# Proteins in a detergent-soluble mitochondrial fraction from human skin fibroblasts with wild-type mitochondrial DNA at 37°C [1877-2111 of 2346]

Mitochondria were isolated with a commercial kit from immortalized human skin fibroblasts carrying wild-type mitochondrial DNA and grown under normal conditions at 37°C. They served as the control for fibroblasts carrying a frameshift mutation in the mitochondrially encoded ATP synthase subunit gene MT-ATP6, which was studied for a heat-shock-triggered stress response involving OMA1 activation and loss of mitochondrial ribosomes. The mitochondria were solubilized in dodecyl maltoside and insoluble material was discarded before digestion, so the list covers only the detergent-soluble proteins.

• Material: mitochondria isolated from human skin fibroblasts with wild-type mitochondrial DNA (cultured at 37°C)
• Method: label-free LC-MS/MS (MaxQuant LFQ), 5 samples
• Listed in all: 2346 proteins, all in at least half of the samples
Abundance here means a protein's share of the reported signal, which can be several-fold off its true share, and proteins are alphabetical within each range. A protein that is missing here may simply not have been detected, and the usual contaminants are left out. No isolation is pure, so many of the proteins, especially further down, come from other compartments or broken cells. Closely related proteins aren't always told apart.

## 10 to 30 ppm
ADAM15 (Disintegrin and metalloproteinase domain-containing protein 15): usual location: endomembrane system and cell junction; ADAM17 (Disintegrin and metalloproteinase domain-containing protein 17): usual location: cell membrane; ADAMTS1 (A disintegrin and metalloproteinase with thrombospondin motifs 1): usual location: secreted and extracellular space; ADCY9 (Adenylate cyclase type 9): usual location: cell membrane; ADD3 (Gamma-adducin): usual location: cytoplasm and cytoskeleton; AIMP2 (Aminoacyl tRNA synthase complex-interacting multifunctional protein 2): usual location: cytoplasm and cytosol; AQR (RNA helicase aquarius): usual location: nucleus and nucleoplasm; ARHGDIA (Rho GDP-dissociation inhibitor 1): usual location: cytoplasm; ARPC1B (Actin-related protein 2/3 complex subunit 1B): usual location: cytoplasm and cytoskeleton.
AS3MT (Arsenite methyltransferase): usual location: cytoplasm and cytosol; ATP2B3 (Plasma membrane calcium-transporting ATPase 3): usual location: cell membrane and presynaptic cell membrane; ATP6V0A2 (V-type proton ATPase 116 kDa subunit a 2): usual location: cell membrane and endosome membrane; ATP6V0D1 (V-type proton ATPase subunit d 1): usual location: membrane and lysosome; ATP6V1H (V-type proton ATPase subunit H): usual location: cytoplasmic vesicle and clathrin-coated vesicle membrane; ATP9A (Probable phospholipid-transporting ATPase IIA): usual location: early endosome membrane and recycling endosome membrane; ATPAF1 (ATP synthase mitochondrial F1 complex assembly factor 1): usual location: mitochondrion; BUD31 (Protein BUD31 homolog): usual location: nucleus; CAND1 (Cullin-associated NEDD8-dissociated protein 1): usual location: cytoplasm and nucleus.
CAPN1 (Calpain-1 catalytic subunit): usual location: cytoplasm and cell membrane; CDC42EP1 (Cdc42 effector protein 1): usual location: endomembrane system and cytoplasm; CEP170 (Centrosomal protein of 170 kDa): usual location: cytoplasm and cytoskeleton; CHD4 (Chromodomain-helicase-DNA-binding protein 4): usual location: nucleus and cytoplasm; CKAP2 (Cytoskeleton-associated protein 2): usual location: cytoplasm and cytoskeleton; CMC1 (COX assembly mitochondrial protein homolog): usual location: mitochondrion; CNST (Consortin): usual location: cell membrane and Golgi; COA7 (Cytochrome c oxidase assembly factor 7): usual location: mitochondrion; COL4A1/COL4A5 (Collagen alpha-1(IV) chain): usual location: secreted and extracellular space.
COLEC12 (Collectin-12): usual location: membrane; COQ8B (Atypical kinase COQ8B, mitochondrial): usual location: mitochondrion and cytoplasm; COX11 (Cytochrome c oxidase assembly protein COX11, mitochondrial): usual location: mitochondrion; CPSF4 (Cleavage and polyadenylation specificity factor subunit 4): usual location: nucleus; CRELD1 (Protein disulfide isomerase CRELD1): usual location: membrane; CTSK (Cathepsin K): usual location: lysosome and secreted; CUL4A (Cullin-4A); DAGLB (Diacylglycerol lipase-beta): usual location: cell membrane; DBNL (Drebrin-like protein): usual location: cytoplasm and cytoskeleton.
DCXR (L-xylulose reductase): usual location: membrane; DDX6 (Probable ATP-dependent RNA helicase DDX6): usual location: cytoplasm and p-body; DMAC2 (Distal membrane-arm assembly complex protein 2): usual location: mitochondrion; DNAJB12 (DnaJ homolog subfamily B member 12): usual location: endoplasmic reticulum and nucleus; DNAJC1 (DnaJ homolog subfamily C member 1): usual location: endoplasmic reticulum and nucleus; DNLZ (DNL-type zinc finger protein): usual location: mitochondrion; DNM2 (Dynamin-2): usual location: cytoplasm and cytoskeleton; DYNC1LI2 (Cytoplasmic dynein 1 light intermediate chain 2): usual location: cytoplasm and cytoskeleton; DYNLRB1/DYNLRB2 (Dynein light chain roadblock-type 1): usual location: cytoplasm and cytoskeleton.
EBP (3-beta-hydroxysteroid-Delta(8),Delta(7)-isomerase): usual location: endoplasmic reticulum and nucleus; EDC4 (Enhancer of mRNA-decapping protein 4): usual location: cytoplasm and p-body; EIF1AX/EIF1AY (Eukaryotic translation initiation factor 1A, X-chromosomal): usual location: cytoplasm; EIF2S1 (Eukaryotic translation initiation factor 2 subunit 1): usual location: cytoplasm and stress granule; EIF3C/EIF3CL (Eukaryotic translation initiation factor 3 subunit C): usual location: cytoplasm; EIF4B (Eukaryotic translation initiation factor 4B); ELMOD2 (ELMO domain-containing protein 2); EMC3 (ER membrane protein complex subunit 3): usual location: endoplasmic reticulum; EPHA2 (Ephrin type-A receptor 2): usual location: cell membrane and cell projection.
ERAP2 (Endoplasmic reticulum aminopeptidase 2): usual location: endoplasmic reticulum; ERH (Enhancer of rudimentary homolog): usual location: nucleus; EXOC3 (Exocyst complex component 3): usual location: cytoplasm and perinuclear region; FAM177A1 (Protein FAM177A1); FAM234A (Protein FAM234A): usual location: membrane; FBLN2 (Fibulin-2): usual location: secreted and extracellular space; FBN2 (Fibrillin-2): usual location: secreted and extracellular space; GART (Trifunctional purine biosynthetic protein adenosine-3); GATAD2A (Transcriptional repressor p66-alpha): usual location: nucleus and chromosome.
GLT8D2 (Glycosyltransferase 8 domain-containing protein 2): usual location: membrane; GNPTG (N-acetylglucosamine-1-phosphotransferase subunit gamma): usual location: secreted and Golgi; GOLT1B (Vesicle transport protein GOT1B): usual location: Golgi; GRPEL2 (GrpE protein homolog 2, mitochondrial): usual location: mitochondrion; GSPT1 (Eukaryotic peptide chain release factor GTP-binding subunit ERF3A); GTPBP3 (5-taurinomethyluridine-[tRNA] synthase subunit GTPB3, mitochondrial): usual location: mitochondrion and cytoplasm; GXYLT1 (Glucoside xylosyltransferase 1): usual location: membrane; HEATR1 (HEAT repeat-containing protein 1): usual location: nucleus and nucleolus; HNRNPUL1 (Heterogeneous nuclear ribonucleoprotein U-like protein 1): usual location: nucleus.
HRAS (GTPase HRas): usual location: cell membrane and Golgi; HTRA1 (Serine protease HTRA1): usual location: cell membrane and secreted; IGFBP6 (Insulin-like growth factor-binding protein 6): usual location: secreted; INTS13 (Integrator complex subunit 13): usual location: nucleus and cytoplasm; ITFG1 (T-cell immunomodulatory protein): usual location: secreted and membrane; KPNA4 (Importin subunit alpha-3): usual location: cytoplasm and nucleus; KRT18 (Keratin, type I cytoskeletal 18): usual location: nucleus and cytoplasm; LACTB2 (Endoribonuclease LACTB2): usual location: mitochondrion; LPP (Lipoma-preferred partner): usual location: nucleus and cytoplasm.
LYRM7 (Complex III assembly factor LYRM7): usual location: mitochondrion; MARCKSL1 (MARCKS-related protein): usual location: cytoplasm and cytoskeleton; MCM4 (DNA replication licensing factor MCM4): usual location: nucleus and chromosome; MED1 (Mediator of RNA polymerase II transcription subunit 1): usual location: nucleus; MICU1 (Calcium uptake protein 1, mitochondrial): usual location: mitochondrion; MPC2 (Mitochondrial pyruvate carrier 2): usual location: mitochondrion; MRPL20 (Large ribosomal subunit protein bL20m): usual location: mitochondrion; MRPL21 (Large ribosomal subunit protein bL21m): usual location: mitochondrion; MSRA (Mitochondrial peptide methionine sulfoxide reductase): usual location: mitochondrion and cytoplasm.
MT-ND5 (NADH-ubiquinone oxidoreductase chain 5): usual location: mitochondrion; MXRA7 (Matrix remodeling associated 7); NARS1 (Asparagine--tRNA ligase, cytoplasmic): usual location: cytoplasm; NARS2 (Asparaginyl-tRNA synthetase): usual location: mitochondrion; NECAP2 (Adaptin ear-binding coat-associated protein 2): usual location: cytoplasmic vesicle and clathrin-coated vesicle membrane; NOP56 (Nucleolar protein 56): usual location: nucleus and nucleolus; NOP58 (Nucleolar protein 58): usual location: nucleus and nucleolus; NPEPL1 (Probable aminopeptidase NPEPL1); NUP93 (Nuclear pore complex protein Nup93): usual location: nucleus and nuclear pore complex.
PAICS (Bifunctional phosphoribosylaminoimidazole carboxylase/phosphoribosylaminoimidazole succinocarboxamide synthetase); PANX1 (Pannexin-1): usual location: cell membrane and endoplasmic reticulum; PARVA (Alpha-parvin): usual location: cell junction and focal adhesion; PCNP (PEST proteolytic signal-containing nuclear protein): usual location: nucleus; PDCD6IP (Programmed cell death 6-interacting protein): usual location: cytoplasm and cytosol; PDK1 ([Pyruvate dehydrogenase (acetyl-transferring)] kinase isozyme 1, mitochondrial): usual location: mitochondrion; PDS5A (Sister chromatid cohesion protein PDS5 homolog A): usual location: nucleus; PGD (6-phosphogluconate dehydrogenase, decarboxylating): usual location: cytoplasm; PGM3 (Phosphoacetylglucosamine mutase).
PIGG (GPI ethanolamine phosphate transferase 2, catalytic subunit): usual location: endoplasmic reticulum; PLSCR1 (Phospholipid scramblase 1): usual location: cell membrane and nucleus; PLSCR3 (Phospholipid scramblase 3): usual location: mitochondrion and nucleus; POLR2E (DNA-directed RNA polymerases I, II, and III subunit RPABC1): usual location: nucleus and nucleolus; POLR2G (DNA-directed RNA polymerase II subunit RPB7): usual location: nucleus; PPIH (Peptidyl-prolyl cis-trans isomerase H): usual location: nucleus and cytoplasm; PSMB3 (Proteasome subunit beta type-3): usual location: cytoplasm and nucleus; PSMB4 (Proteasome subunit beta type-4): usual location: cytoplasm and nucleus; PSMD8 (26S proteasome non-ATPase regulatory subunit 8).
PTGR3 (Prostaglandin reductase 3): usual location: peroxisome; RAB43 (Ras-related protein Rab-43): usual location: cytoplasmic vesicle and phagosome; RAB5A (Ras-related protein Rab-5A): usual location: cell membrane and early endosome membrane; RAB9A (Ras-related protein Rab-9A): usual location: cell membrane and endoplasmic reticulum; RAC2 (Ras-related C3 botulinum toxin substrate 2): usual location: cytoplasm; RAD23B (UV excision repair protein RAD23 homolog B): usual location: nucleus and cytoplasm; RANGAP1 (Ran GTPase-activating protein 1): usual location: cytoplasm and nucleus; RBM8A (RNA-binding protein 8A): usual location: nucleus and cytoplasm; REEP5 (Receptor expression-enhancing protein 5): usual location: endoplasmic reticulum and sarcoplasmic reticulum membrane.
RINT1 (RAD50-interacting protein 1): usual location: cytoplasm and endoplasmic reticulum; RPA2 (Replication protein A 32 kDa subunit): usual location: nucleus and pml body; RPRD1B (Regulation of nuclear pre-mRNA domain-containing protein 1B): usual location: nucleus; SCAF11 (Protein SCAF11): usual location: nucleus; SEC13 (Protein SEC13 homolog): usual location: cytoplasmic vesicle and copii-coated vesicle membrane; SEC24B (Protein transport protein Sec24B): usual location: cytoplasmic vesicle and copii-coated vesicle membrane; SIL1 (Nucleotide exchange factor SIL1): usual location: endoplasmic reticulum; SKIC8 (Superkiller complex protein 8): usual location: nucleus and cytoplasm; SLC25A15 (Mitochondrial ornithine transporter 1): usual location: mitochondrion.
SLC25A32 (Solute carrier family 25 member 32): usual location: mitochondrion; SLC2A3/SLC2A14 (Solute carrier family 2, facilitated glucose transporter member 3): usual location: cell membrane and perikaryon; SLC30A7 (Zinc transporter 7): usual location: Golgi and cytoplasmic vesicle; SLC35E1 (Solute carrier family 35 member E1): usual location: membrane; SLC38A2 (Sodium-coupled neutral amino acid symporter 2): usual location: cell membrane; SLC39A7 (Zinc transporter SLC39A7): usual location: endoplasmic reticulum and Golgi; SLC4A7 (Sodium bicarbonate cotransporter 3): usual location: basolateral cell membrane and apical cell membrane; SLMAP (Sarcolemmal membrane-associated protein): usual location: cell membrane and sarcolemma; SMARCB1 (SWI/SNF-related matrix-associated actin-dependent regulator of chromatin subfamily B member 1): usual location: nucleus.
SMNDC1 (Survival of motor neuron-related-splicing factor 30): usual location: nucleus and cajal body; SNRPA (U1 small nuclear ribonucleoprotein A): usual location: nucleus; SRP19 (Signal recognition particle 19 kDa protein): usual location: cytoplasm and nucleus; SRSF1 (Serine/arginine-rich splicing factor 1): usual location: cytoplasm and nucleus; SRSF10 (Serine/arginine-rich splicing factor 10): usual location: nucleus and cytoplasm; SULF1 (Extracellular sulfatase Sulf-1): usual location: endoplasmic reticulum and Golgi; SVIL (Supervillin): usual location: cell membrane and cytoplasm; SWAP70 (Switch-associated protein 70): usual location: cytoplasm and cell membrane; TBL3 (Transducin beta-like protein 3): usual location: nucleus and nucleolus.
TCEA1 (Transcription elongation factor A protein 1): usual location: nucleus; TFB2M (Dimethyladenosine transferase 2, mitochondrial): usual location: mitochondrion; TIMM13 (Mitochondrial import inner membrane translocase subunit Tim13): usual location: mitochondrion; TIMM9 (Mitochondrial import inner membrane translocase subunit Tim9): usual location: mitochondrion; TMCO1 (Calcium load-activated calcium channel): usual location: endoplasmic reticulum and Golgi; TOMM22 (Mitochondrial import receptor subunit TOM22 homolog): usual location: mitochondrion; TPST1 (Protein-tyrosine sulfotransferase 1): usual location: Golgi; TPT1 (Translationally-controlled tumor protein): usual location: cytoplasm; TRIM59 (Tripartite motif-containing protein 59): usual location: endoplasmic reticulum.
TWSG1 (Twisted gastrulation protein homolog 1): usual location: secreted; TXN2 (Thioredoxin, mitochondrial): usual location: mitochondrion; TXNDC9 (Thioredoxin domain-containing protein 9): usual location: cytoplasm and nucleus; TXNRD1 (Thioredoxin reductase 1, cytoplasmic): usual location: cytoplasm and nucleus; UBE2N/UBE2NL (Ubiquitin-conjugating enzyme E2 N): usual location: nucleus and cytoplasm; UGGT2 (UDP-glucose:glycoprotein glucosyltransferase 2): usual location: endoplasmic reticulum; USP39 (Ubiquitin carboxyl-terminal hydrolase 39): usual location: nucleus; WARS2 (Tryptophan--tRNA ligase, mitochondrial): usual location: mitochondrion; WNT5A/WNT5B (Protein Wnt-5a): usual location: secreted and extracellular space.
YIPF3 (Protein YIPF3): usual location: cell membrane and cytoplasm; YWHAQ (14-3-3 protein theta): usual location: cytoplasm; ZC3H11A (Zinc finger CCCH domain-containing protein 11A): usual location: nucleus; ZC3H13 (Zinc finger CCCH domain-containing protein 13): usual location: nucleus and nucleoplasm; ZRANB2 (Zinc finger Ran-binding domain-containing protein 2): usual location: nucleus.

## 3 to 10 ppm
ACAD10 (Acyl-CoA dehydrogenase family member 10); ACBD5 (Acyl-CoA-binding domain-containing protein 5): usual location: peroxisome; ARL6IP5 (PRA1 family protein 3): usual location: endoplasmic reticulum and cell membrane; ATL1 (Atlastin-1): usual location: endoplasmic reticulum and Golgi; AXL (Tyrosine-protein kinase receptor UFO): usual location: cell membrane; BCL2L1 (Bcl-2-like protein 1): usual location: mitochondrion and cytoplasmic vesicle; CAV2 (Caveolin-2): usual location: nucleus and cytoplasm; CIRBP (Cold-inducible RNA-binding protein): usual location: nucleus and nucleoplasm; CMC2 (COX assembly mitochondrial protein 2 homolog): usual location: mitochondrion; COL14A1 (Collagen alpha-1(XIV) chain): usual location: secreted and extracellular space; COL4A2 (Collagen alpha-2(IV) chain): usual location: secreted and extracellular space; COL8A1 (Collagen alpha-1(VIII) chain): usual location: secreted and extracellular space; CRLF1 (Cytokine receptor-like factor 1): usual location: secreted; CSTF2T (Cleavage stimulation factor subunit 2 tau variant): usual location: nucleus; CUL4B (Cullin-4B): usual location: cytoplasm and nucleus; DKC1 (H/ACA ribonucleoprotein complex subunit DKC1): usual location: nucleus and nucleolus; DKK3 (Dickkopf-related protein 3): usual location: secreted; DOCK10 (Dedicator of cytokinesis protein 10): usual location: nucleus and cytoplasm; DYNC1LI1 (Cytoplasmic dynein 1 light intermediate chain 1): usual location: cytoplasm and chromosome; EHD4 (EH domain-containing protein 4): usual location: early endosome membrane and recycling endosome membrane; EXOSC3 (Exosome complex component RRP40): usual location: cytoplasm and nucleus; FAM136A (Protein FAM136A); FAR1 (Fatty acyl-CoA reductase 1): usual location: peroxisome; GCAT (2-amino-3-ketobutyrate coenzyme A ligase, mitochondrial): usual location: mitochondrion and nucleus; GFPT1 (Glutamine--fructose-6-phosphate aminotransferase [isomerizing] 1); GPR180 (Integral membrane protein GPR180): usual location: membrane.
HOOK3 (Protein Hook homolog 3): usual location: cytoplasm and cytoskeleton; IL6ST (Interleukin-6 receptor subunit beta): usual location: cell membrane and secreted; LPGAT1 (Acyl-CoA:lysophosphatidylglycerol acyltransferase 1): usual location: endoplasmic reticulum; LRRC32 (Transforming growth factor beta activator LRRC32): usual location: cell membrane and cell surface; LSG1 (Large subunit GTPase 1 homolog): usual location: cytoplasm and endoplasmic reticulum; LUC7L3 (Luc7-like protein 3): usual location: nucleus; LUZP1 (Leucine zipper protein 1): usual location: cytoplasm and cytoskeleton; MCAM (Cell surface glycoprotein MUC18): usual location: membrane; MCM7 (DNA replication licensing factor MCM7): usual location: nucleus and chromosome; MCUB (Calcium uniporter regulatory subunit MCUb, mitochondrial): usual location: mitochondrion; MEAK7 (MTOR-associated protein MEAK7): usual location: membrane and cytoplasm; MICU2 (Calcium uptake protein 2, mitochondrial): usual location: mitochondrion; MOCS1 (Molybdenum cofactor biosynthesis protein 1); NIP7 (60S ribosome subunit biogenesis protein NIP7 homolog): usual location: nucleus and nucleolus; OLA1 (Obg-like ATPase 1): usual location: cytoplasm and nucleus; POFUT2 (GDP-fucose protein O-fucosyltransferase 2): usual location: endoplasmic reticulum and Golgi; PPTC7 (Protein phosphatase PTC7 homolog): usual location: mitochondrion; PSG5/PSG4/PSG3 (Pregnancy-specific beta-1-glycoprotein 5): usual location: secreted; PYCR3 (Pyrroline-5-carboxylate reductase 3): usual location: cytoplasm; RANBP9 (Ran-binding protein 9): usual location: cytoplasm and nucleus; RAPH1 (Ras-associated and pleckstrin homology domains-containing protein 1): usual location: cell membrane and cell projection; SAR1A (Small COPII coat GTPase SAR1A): usual location: endoplasmic reticulum and Golgi; SCAMP2 (Secretory carrier-associated membrane protein 2): usual location: Golgi and recycling endosome membrane; SDC1 (Syndecan-1): usual location: membrane and secreted; SF3B6 (Splicing factor 3B subunit 6): usual location: nucleus; SFXN2 (Sideroflexin-2): usual location: mitochondrion.
SLC39A6 (Zinc transporter ZIP6): usual location: cell membrane and cell projection; SRSF9 (Serine/arginine-rich splicing factor 9): usual location: nucleus; STX18 (Syntaxin-18): usual location: endoplasmic reticulum and Golgi; TMEM109 (Voltage-gated monoatomic cation channel TMEM109): usual location: nucleus and endoplasmic reticulum; TMEM65 (Transmembrane protein 65): usual location: cell membrane and mitochondrion; TOP2A (DNA topoisomerase 2-alpha): usual location: cytoplasm and nucleus; TTC1 (Tetratricopeptide repeat protein 1).